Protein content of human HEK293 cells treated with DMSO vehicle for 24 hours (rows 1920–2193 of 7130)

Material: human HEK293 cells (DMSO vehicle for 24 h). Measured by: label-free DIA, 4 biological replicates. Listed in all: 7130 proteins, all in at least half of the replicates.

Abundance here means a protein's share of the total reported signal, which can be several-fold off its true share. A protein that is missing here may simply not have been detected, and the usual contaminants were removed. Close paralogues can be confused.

1920. Nuclear pore complex protein Nup214 (NUP214) [87 ppm]
1921. NADH dehydrogenase [ubiquinone] 1 beta subcomplex subunit 9 (NDUFB9) [87 ppm]
1922. Beta-hexosaminidase subunit beta (HEXB) [87 ppm]
1923. Gem-associated protein 4 (GEMIN4) [87 ppm]
1924. Splicing factor 3B subunit 4 (SF3B4) [86 ppm]
1925. ADP-ribosylation factor-like protein 2 (ARL2) [86 ppm]
1926. Large ribosomal subunit protein mL37 (MRPL37) [86 ppm]
1927. Hydroxysteroid dehydrogenase-like protein 2 (HSDL2) [86 ppm]
1928. Protein S100-A11 (S100A11) [86 ppm]
1929. Secernin-1 (SCRN1) [86 ppm]
1930. EKC/KEOPS complex subunit TP53RK (TP53RK) [86 ppm]
1931. Calcium-binding protein 39 (CAB39/CAB39L) [86 ppm]
1932. DDRGK domain-containing protein 1 (DDRGK1) [86 ppm]
1933. cAMP-dependent protein kinase type I-alpha regulatory subunit (PRKAR1A) [86 ppm]
1934. Y+L amino acid transporter 2 (SLC7A6) [86 ppm]
1935. Regulator of nonsense transcripts 3B (UPF3B) [86 ppm]
1936. Nicastrin (NCSTN) [86 ppm]
1937. Large ribosomal subunit protein bL21m (MRPL21) [86 ppm]
1938. Ubiquitin-conjugating enzyme E2 R1 (CDC34/UBE2R2) [86 ppm]
1939. F-box only protein 3 (FBXO3) [86 ppm]
1940. ATP-dependent RNA helicase DDX54 (DDX54) [86 ppm]
1941. cAMP-regulated phosphoprotein 19 (ARPP19) [86 ppm]
1942. Apoptotic chromatin condensation inducer in the nucleus (ACIN1) [86 ppm]
1943. Vacuolar protein sorting-associated protein 33A (VPS33A) [86 ppm]
1944. Large ribosomal subunit protein mL45 (MRPL45) [86 ppm]
1945. Alpha-ketoglutarate-dependent dioxygenase FTO (FTO) [86 ppm]
1946. Thyroid receptor-interacting protein 6 (TRIP6) [86 ppm]
1947. Exosome complex component CSL4 (EXOSC1) [85 ppm]
1948. Serine palmitoyltransferase 1 (SPTLC1) [85 ppm]
1949. Retinal rod rhodopsin-sensitive cGMP 3',5'-cyclic phosphodiesterase subunit delta (PDE6D) [85 ppm]
1950. Rho GTPase-activating protein 1 (ARHGAP1) [85 ppm]
1951. Small ribosomal subunit protein mS22 (MRPS22) [85 ppm]
1952. Thymidine kinase, cytosolic (TK1) [85 ppm]
1953. Protein kinase C and casein kinase substrate in neurons protein 2 (PACSIN2) [85 ppm]
1954. ADP-ribosylation factor-like protein 2-binding protein (ARL2BP) [85 ppm]
1955. Polypeptide N-acetylgalactosaminyltransferase 2 (GALNT2) [85 ppm]
1956. Regulation of nuclear pre-mRNA domain-containing protein 1B (RPRD1B) [85 ppm]
1957. Chromatin assembly factor 1 subunit B (CHAF1B) [85 ppm]
1958. Protein phosphatase 1 regulatory subunit 12B (PPP1R12B) [85 ppm]
1959. ATP synthase F(0) complex subunit f, mitochondrial (ATP5MF) [85 ppm]
1960. HLA class I histocompatibility antigen, A alpha chain (HLA-A) [85 ppm]
1961. Transcriptional activator protein Pur-alpha (PURA) [85 ppm]
1962. RANBP2-like and GRIP domain-containing protein 8 (RGPD8/RGPD5) [85 ppm]
1963. Nuclear transcription factor Y subunit gamma (NFYC) [85 ppm]
1964. SAP30-binding protein (SAP30BP) [85 ppm]
1965. LisH domain-containing protein ARMC9 (ARMC9) [85 ppm]
1966. Glutamyl-tRNA(Gln) amidotransferase subunit B, mitochondrial (GATB) [84 ppm]
1967. Sec1 family domain-containing protein 1 (SCFD1) [84 ppm]
1968. SH3 and PX domain-containing protein 2B (SH3PXD2B) [84 ppm]
1969. Transmembrane protein 223 (TMEM223) [84 ppm]
1970. UPF0235 protein C15orf40 (C15orf40) [84 ppm]
1971. Vesicle transport protein USE1 (USE1) [84 ppm]
1972. NADP-dependent malic enzyme (ME1) [84 ppm]
1973. NADH dehydrogenase [ubiquinone] iron-sulfur protein 8, mitochondrial (NDUFS8) [84 ppm]
1974. NADH dehydrogenase [ubiquinone] 1 beta subcomplex subunit 11, mitochondrial (NDUFB11) [84 ppm]
1975. Large ribosomal subunit protein uL14m (MRPL14) [84 ppm]
1976. CDP-diacylglycerol--inositol 3-phosphatidyltransferase (CDIPT) [84 ppm]
1977. Zinc finger CCCH domain-containing protein 11B (ZC3H11B/ZC3H11A) [84 ppm]
1978. FAST kinase domain-containing protein 4 (TBRG4) [84 ppm]
1979. ATP synthase F(0) complex subunit C3, mitochondrial (ATP5MC3/ATP5MC1/ATP5MC2) [84 ppm]
1980. U1 small nuclear ribonucleoprotein C (SNRPC) [84 ppm]
1981. V-type proton ATPase subunit G 1 (ATP6V1G1) [84 ppm]
1982. Histone H1.10 (H1-10) [83 ppm]
1983. Barrier-to-autointegration factor (BANF1) [83 ppm]
1984. Erlin-2 (ERLIN2/ERLIN1) [83 ppm]
1985. ADP-ribosylation factor GTPase-activating protein 1 (ARFGAP1) [83 ppm]
1986. Nucleolar protein 58 (NOP58) [83 ppm]
1987. Mediator of DNA damage checkpoint protein 1 (MDC1) [83 ppm]
1988. NADH dehydrogenase [ubiquinone] 1 beta subcomplex subunit 4 (NDUFB4) [83 ppm]
1989. Uncharacterized protein KIAA1143 (KIAA1143) [83 ppm]
1990. Protein HEXIM1 (HEXIM1) [83 ppm]
1991. Threonylcarbamoyl-AMP synthase (YRDC) [83 ppm]
1992. 5'-nucleotidase domain-containing protein 2 (NT5DC2) [83 ppm]
1993. CD81 antigen (CD81) [83 ppm]
1994. Protein tyrosine phosphatase type IVA 2 (PTP4A2) [83 ppm]
1995. Chloride channel CLIC-like protein 1 (CLCC1) [83 ppm]
1996. Ras-related protein Rap-2c (RAP2C/RAP2A/RAP2B) [82 ppm]
1997. RNA-binding protein with serine-rich domain 1 (RNPS1) [82 ppm]
1998. Tyrosine--tRNA ligase, mitochondrial (YARS2) [82 ppm]
1999. Choline/ethanolaminephosphotransferase 1 (CEPT1) [82 ppm]
2000. V-type proton ATPase subunit H (ATP6V1H) [82 ppm]
2001. Centromere/kinetochore protein zw10 homolog (ZW10) [82 ppm]
2002. 3-ketoacyl-CoA thiolase, peroxisomal (ACAA1) [82 ppm]
2003. Guanine nucleotide-binding protein-like 3-like protein (GNL3L) [82 ppm]
2004. Lysine-specific demethylase 5C (KDM5C) [82 ppm]
2005. Protein FMC1 homolog (FMC1) [82 ppm]
2006. Cellular tumor antigen p53 (TP53) [82 ppm]
2007. Stromal cell-derived factor 2-like protein 1 (SDF2L1) [82 ppm]
2008. Nucleoredoxin (NXN) [82 ppm]
2009. RNA-binding protein FXR2 (FXR2) [82 ppm]
2010. Leucyl-cystinyl aminopeptidase (LNPEP) [82 ppm]
2011. E3 ubiquitin-protein ligase UBR5 (UBR5) [82 ppm]
2012. FLYWCH family member 2 (FLYWCH2) [82 ppm]
2013. 3-hydroxyisobutyrate dehydrogenase, mitochondrial (HIBADH) [82 ppm]
2014. AMP deaminase 2 (AMPD2) [82 ppm]
2015. Cyclin-dependent kinase 9 (CDK9) [82 ppm]
2016. E3 ubiquitin-protein ligase ARIH1 (ARIH1) [82 ppm]
2017. Choline-phosphate cytidylyltransferase A (PCYT1A) [82 ppm]
2018. Dephospho-CoA kinase domain-containing protein (DCAKD) [82 ppm]
2019. Ribosome biogenesis protein BOP1 (BOP1) [81 ppm]
2020. Histidine--tRNA ligase, mitochondrial (HARS2) [81 ppm]
2021. Metaxin-1 (MTX1) [81 ppm]
2022. Reactive oxygen species modulator 1 (ROMO1) [81 ppm]
2023. Twinfilin-1 (TWF1) [81 ppm]
2024. Guanine nucleotide-binding protein G(i) subunit alpha-3 (GNAI3) [81 ppm]
2025. Synaptogyrin-1 (SYNGR1) [81 ppm]
2026. Transcription elongation factor SPT4 (SUPT4H1) [81 ppm]
2027. RNA-binding protein 28 (RBM28) [81 ppm]
2028. Sorting nexin-30 (SNX30) [81 ppm]
2029. Pirin (PIR) [81 ppm]
2030. GDP-L-fucose synthase (GFUS) [81 ppm]
2031. GDP-fucose protein O-fucosyltransferase 1 (POFUT1) [81 ppm]
2032. Protein NipSnap homolog 1 (NIPSNAP1) [81 ppm]
2033. Mitogen-activated protein kinase 4 (MAPK4) [81 ppm]
2034. UPF0696 protein C11orf68 (C11orf68) [81 ppm]
2035. E3 ubiquitin-protein ligase FANCL (FANCL) [81 ppm]
2036. Huntingtin-interacting protein K (HYPK) [81 ppm]
2037. Protein unc-119 homolog B (UNC119B/UNC119) [81 ppm]
2038. EKC/KEOPS complex subunit LAGE3 (LAGE3) [81 ppm]
2039. Chronophin (PDXP) [80 ppm]
2040. Protein ecdysoneless homolog (ECD) [80 ppm]
2041. Isovaleryl-CoA dehydrogenase, mitochondrial (IVD) [80 ppm]
2042. Ribosome biogenesis protein WDR12 (WDR12) [80 ppm]
2043. BRO1 domain-containing protein BROX (BROX) [80 ppm]
2044. Queuosine 5'-phosphate N-glycosylase/hydrolase (QNG1) [80 ppm]
2045. A-kinase anchor protein 1, mitochondrial (AKAP1) [80 ppm]
2046. SR-related and CTD-associated factor 4 (SCAF4) [80 ppm]
2047. ATP-dependent RNA helicase DDX24 (DDX24) [80 ppm]
2048. Telomeric repeat-binding factor 2-interacting protein 1 (TERF2IP) [80 ppm]
2049. Translation initiation factor eIF2B subunit delta (EIF2B4) [80 ppm]
2050. RNA polymerase-associated protein CTR9 homolog (CTR9) [80 ppm]
2051. Msx2-interacting protein (SPEN) [80 ppm]
2052. 7-methylguanosine phosphate-specific 5'-nucleotidase (NT5C3B) [80 ppm]
2053. 2-hydroxyacyl-CoA lyase 1 (HACL1) [80 ppm]
2054. Vacuolar protein sorting-associated protein 4B (VPS4B) [79 ppm]
2055. CGG triplet repeat-binding protein 1 (CGGBP1) [79 ppm]
2056. Lysine-specific histone demethylase 1A (KDM1A) [79 ppm]
2057. TATA-box-binding protein (TBP/TBPL2) [79 ppm]
2058. Catalase (CAT) [79 ppm]
2059. Junctional adhesion molecule C (JAM3) [79 ppm]
2060. C-terminal-binding protein 2 (CTBP2) [79 ppm]
2061. Lipopolysaccharide-responsive and beige-like anchor protein (LRBA) [79 ppm]
2062. Protein scribble homolog (SCRIB) [79 ppm]
2063. Lysocardiolipin acyltransferase 1 (LCLAT1) [79 ppm]
2064. Mitochondrial genome maintenance exonuclease 1 (MGME1) [79 ppm]
2065. Nuclear pore complex protein Nup88 (NUP88) [79 ppm]
2066. pre-mRNA 3' end processing protein WDR33 (WDR33) [79 ppm]
2067. Dolichyl-phosphate beta-glucosyltransferase (ALG5) [79 ppm]
2068. Nucleoporin NUP188 (NUP188) [79 ppm]
2069. Protein Churchill (CHURC1) [79 ppm]
2070. Protein LTV1 homolog (LTV1) [78 ppm]
2071. DNA primase large subunit (PRIM2) [78 ppm]
2072. Ganglioside GM2 activator (GM2A) [78 ppm]
2073. Adaptin ear-binding coat-associated protein 2 (NECAP2) [78 ppm]
2074. Phosducin-like protein 3 (PDCL3) [78 ppm]
2075. V-type proton ATPase subunit E 2 (ATP6V1E2/ATP6V1E1) [78 ppm]
2076. Programmed cell death protein 4 (PDCD4) [78 ppm]
2077. HCLS1-binding protein 3 (HS1BP3) [78 ppm]
2078. Beta-catenin-like protein 1 (CTNNBL1) [78 ppm]
2079. Protein strawberry notch homolog 1 (SBNO1) [78 ppm]
2080. Methionine aminopeptidase 1 (METAP1) [78 ppm]
2081. Cysteine protease ATG4B (ATG4B) [78 ppm]
2082. Complex I assembly factor ACAD9, mitochondrial (ACAD9) [78 ppm]
2083. Glutathione S-transferase LANCL1 (LANCL1) [78 ppm]
2084. Dimethyladenosine transferase (DIMT1) [78 ppm]
2085. Dehydrogenase/reductase SDR family member 7 (DHRS7) [78 ppm]
2086. Serine/arginine repetitive matrix protein 1 (SRRM1) [78 ppm]
2087. E3 ubiquitin-protein ligase BRE1B (RNF40) [77 ppm]
2088. Vesicle transport protein SEC20 (BNIP1) [77 ppm]
2089. ATP-dependent 6-phosphofructokinase, platelet type (PFKP) [77 ppm]
2090. Serine palmitoyltransferase 2 (SPTLC2) [77 ppm]
2091. Cyclic AMP-dependent transcription factor ATF-1 (ATF1/CREB1) [77 ppm]
2092. Trimeric intracellular cation channel type B (TMEM38B) [77 ppm]
2093. Inactive tyrosine-protein kinase 7 (PTK7) [77 ppm]
2094. Integrator complex subunit 7 (INTS7) [77 ppm]
2095. Rho-related GTP-binding protein RhoG (RHOG) [77 ppm]
2096. Nuclear valosin-containing protein-like (NVL) [77 ppm]
2097. Signal recognition particle receptor subunit alpha (SRPRA) [77 ppm]
2098. Scaffold attachment factor B2 (SAFB2) [77 ppm]
2099. Golgin subfamily A member 7B (GOLGA7B/GOLGA7) [77 ppm]
2100. Diphosphoinositol polyphosphate phosphohydrolase 1 (NUDT3) [77 ppm]
2101. Hydroxyacylglutathione hydrolase, mitochondrial (HAGH) [77 ppm]
2102. Coiled-coil domain-containing protein 22 (CCDC22) [77 ppm]
2103. B-cell CLL/lymphoma 7 protein family member A (BCL7A/BCL7B/BCL7C) [77 ppm]
2104. DNA polymerase alpha subunit B (POLA2) [77 ppm]
2105. STAM-binding protein (STAMBP) [77 ppm]
2106. DNA-directed RNA polymerase III subunit RPC5 (POLR3E) [77 ppm]
2107. SEC23-interacting protein (SEC23IP) [77 ppm]
2108. Corrinoid adenosyltransferase MMAB (MMAB) [77 ppm]
2109. Ras-related protein Rab-4A (RAB4A) [76 ppm]
2110. Double-strand-break repair protein rad21 homolog (RAD21) [76 ppm]
2111. DDB1- and CUL4-associated factor 7 (DCAF7) [76 ppm]
2112. DNA-directed RNA polymerase II subunit RPB3 (POLR2C) [76 ppm]
2113. 28S rRNA (cytosine(4447)-C(5))-methyltransferase (NOP2) [76 ppm]
2114. Gamma-glutamyl hydrolase (GGH) [76 ppm]
2115. tRNA-dihydrouridine(47) synthase [NAD(P)(+)]-like (DUS3L) [76 ppm]
2116. mRNA export factor RAE1 (RAE1) [76 ppm]
2117. Structural maintenance of chromosomes flexible hinge domain-containing protein 1 (SMCHD1) [76 ppm]
2118. Lysosome membrane protein 2 (SCARB2) [76 ppm]
2119. Neuroblast differentiation-associated protein AHNAK (AHNAK) [76 ppm]
2120. Prefoldin subunit 5 (PFDN5) [76 ppm]
2121. Golgin subfamily B member 1 (GOLGB1) [76 ppm]
2122. Coxsackievirus and adenovirus receptor (CXADR) [76 ppm]
2123. m7GpppX diphosphatase (DCPS) [76 ppm]
2124. Peptidyl-prolyl cis-trans isomerase-like 4 (PPIL4) [76 ppm]
2125. Armadillo repeat-containing protein 1 (ARMC1) [76 ppm]
2126. Acyl-protein thioesterase 2 (LYPLA2) [76 ppm]
2127. HCLS1-associated protein X-1 (HAX1) [76 ppm]
2128. Pleiotropic regulator 1 (PLRG1) [76 ppm]
2129. ADP-ribosylhydrolase ARH3 (ADPRS) [76 ppm]
2130. Centrosomal protein of 131 kDa (CEP131) [76 ppm]
2131. HEAT repeat-containing protein 1 (HEATR1) [76 ppm]
2132. Small ribosomal subunit protein uS2m (MRPS2) [76 ppm]
2133. Cytochrome c oxidase assembly factor 3 homolog, mitochondrial (COA3) [76 ppm]
2134. Sodium-coupled neutral amino acid symporter 2 (SLC38A2) [76 ppm]
2135. Zinc finger CCHC domain-containing protein 8 (ZCCHC8) [76 ppm]
2136. Guanine nucleotide-binding protein subunit alpha-11 (GNA11) [75 ppm]
2137. Glutaryl-CoA dehydrogenase, mitochondrial (GCDH) [75 ppm]
2138. THO complex subunit 2 (THOC2) [75 ppm]
2139. Nitric oxide synthase-interacting protein (NOSIP) [75 ppm]
2140. Thioredoxin-related transmembrane protein 2 (TMX2) [75 ppm]
2141. Succinyl-CoA:3-ketoacid coenzyme A transferase 1, mitochondrial (OXCT1/OXCT2) [75 ppm]
2142. Ribosomal oxygenase 2 (RIOX2) [75 ppm]
2143. Translation machinery-associated protein 16 (TMA16) [75 ppm]
2144. Cartilage-associated protein (CRTAP) [75 ppm]
2145. BAR/IMD domain-containing adapter protein 2 (BAIAP2) [75 ppm]
2146. Ribosomal protein eS27-like (RPS27L) [75 ppm]
2147. Mediator of RNA polymerase II transcription subunit 26 (MED26) [75 ppm]
2148. La-related protein 4B (LARP4B) [75 ppm]
2149. Mitochondrial pyruvate carrier 2 (MPC2) [75 ppm]
2150. Bromodomain adjacent to zinc finger domain protein 1A (BAZ1A) [75 ppm]
2151. Alpha-adducin (ADD1) [75 ppm]
2152. Secernin-2 (SCRN2) [75 ppm]
2153. E3 ubiquitin-protein ligase RBX1 (RBX1) [75 ppm]
2154. Protein MEMO1 (MEMO1) [75 ppm]
2155. Protein DPCD (DPCD) [75 ppm]
2156. ATP-dependent RNA helicase DDX50 (DDX50) [75 ppm]
2157. Chromatin target of PRMT1 protein (CHTOP) [75 ppm]
2158. Protein RRP5 homolog (PDCD11) [75 ppm]
2159. Atlastin-3 (ATL3) [75 ppm]
2160. Pre-mRNA-splicing factor 38B (PRPF38B) [75 ppm]
2161. RING finger and CHY zinc finger domain-containing protein 1 (RCHY1) [74 ppm]
2162. Serine/threonine-protein phosphatase 6 regulatory ankyrin repeat subunit B (ANKRD44/ANKRD28) [74 ppm]
2163. Notchless protein homolog 1 (NLE1) [74 ppm]
2164. DnaJ homolog subfamily C member 3 (DNAJC3) [74 ppm]
2165. RNA polymerase-associated protein RTF1 homolog (RTF1) [74 ppm]
2166. AP-3 complex subunit mu-1 (AP3M1) [74 ppm]
2167. DNA polymerase delta subunit 3 (POLD3) [74 ppm]
2168. Glutathione-specific gamma-glutamylcyclotransferase 2 (CHAC2) [74 ppm]
2169. Rho-associated protein kinase 1 (ROCK1) [74 ppm]
2170. Inactive hydroxysteroid dehydrogenase-like protein 1 (HSDL1) [74 ppm]
2171. Peroxiredoxin-like 2A (PRXL2A) [74 ppm]
2172. NADH dehydrogenase [ubiquinone] iron-sulfur protein 5 (NDUFS5) [74 ppm]
2173. Biogenesis of lysosome-related organelles complex 1 subunit 2 (BLOC1S2) [74 ppm]
2174. Alanyl-tRNA editing protein Aarsd1 (AARSD1) [74 ppm]
2175. Branched-chain-amino-acid aminotransferase, cytosolic (BCAT1) [74 ppm]
2176. Small ribosomal subunit protein uS10m (MRPS10) [74 ppm]
2177. HBS1-like protein (HBS1L) [74 ppm]
2178. Fucose-1-phosphate guanylyltransferase (FPGT) [74 ppm]
2179. Mitochondrial inner membrane protein OXA1L (OXA1L) [74 ppm]
2180. Nuclear pore complex protein Nup160 (NUP160) [74 ppm]
2181. Rab-like protein 6 (RABL6) [74 ppm]
2182. CTP synthase 2 (CTPS2) [73 ppm]
2183. Microtubule-associated protein RP/EB family member 2 (MAPRE2) [73 ppm]
2184. Bystin (BYSL) [73 ppm]
2185. Protein misato homolog 1 (MSTO1) [73 ppm]
2186. U8 snoRNA-decapping enzyme (NUDT16) [73 ppm]
2187. DDB1- and CUL4-associated factor 16 (DCAF16) [73 ppm]
2188. Ubiquinol-cytochrome c reductase complex assembly factor 2 (UQCC2) [73 ppm]
2189. Large ribosomal subunit protein bL19m (MRPL19) [73 ppm]
2190. Arfaptin-1 (ARFIP1) [73 ppm]
2191. Peroxisomal membrane protein PEX14 (PEX14) [73 ppm]
2192. Alpha-synuclein (SNCA) [73 ppm]
2193. AP-3 complex subunit delta-1 (AP3D1) [73 ppm]